# Ragulator complex protein LAMTOR5 (Lamtor5) in Rattus norvegicus

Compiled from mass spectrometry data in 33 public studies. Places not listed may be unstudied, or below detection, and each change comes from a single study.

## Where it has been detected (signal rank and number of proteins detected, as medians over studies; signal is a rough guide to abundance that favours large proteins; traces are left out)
kidney  no. 1500 of 7300 (3 studies, 860 to 5100)
bone marrow mesenchymal stromal cells  no. 1500 of 7300 (1 study)
kidney tubules  no. 1500 of 5900 (1 study)
atrial cardiomyocytes  no. 1500 of 4400 (1 study)
brain  no. 1600 of 5400 (2 studies, 1400 to 1900)
NR8383 cells  no. 1900 of 6000 (1 study)
cardiomyocytes  no. 1600 of 3500 (2 studies, 1100 to 2000)
PC12 cells  no. 1600 of 3600 (1 study)
frontal cortex  no. 1900 of 4800 (1 study)
thymus  no. 1700 of 3800 (1 study)
hippocampus  no. 2300 of 6400 (4 studies, 1700 to 6000)
liver  no. 1900 of 4200 (2 studies, 1600 to 2300)
glomerulus  no. 2400 of 6200 (1 study)
heart left ventricle  no. 1600 of 2800 (1 study)
cortical neurons  no. 2100 of 4700 (1 study)
INS-1 cells  no. 2200 of 4600 (1 study)
cardiac fibroblasts  no. 1900 of 2800 (1 study)
submandibular gland  no. 2500 of 4700 (1 study)
left ventricle  no. 2800 of 5400 (1 study)
heart  no. 2700 of 4600 (3 studies, 1700 to 3100)
medial amygdala  no. 2700 of 4500 (1 study)
left atrium  no. 3100 of 5600 (1 study)
right ventricle  no. 3000 of 5300 (1 study)
right atrium  no. 3200 of 5700 (1 study)
neurointermediate lobe of pituitary  no. 3800 of 7400 (2 studies, 3500 to 4000)
trigeminal ganglion  no. 3300 of 4800 (1 study)
spinal cord  no. 4900 of 7100 (1 study)

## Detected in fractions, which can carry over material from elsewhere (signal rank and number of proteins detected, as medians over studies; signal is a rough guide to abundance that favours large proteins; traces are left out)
L6 myoblasts, membranes  no. 780 of 6200 (1 study)

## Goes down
7-day myotubes vs undifferentiated myoblasts [membrane-enriched fraction of rat L6 myoblast cell line differentiated into myotubes]: 4.4-fold (n=3)

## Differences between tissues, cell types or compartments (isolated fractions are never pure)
nucleus vs total lysate [Rattus norvegicus INS-1E cells]: 6.9-fold higher (n=3)
kidney vs liver [Rattus norvegicus]: 1.9-fold higher (n=3)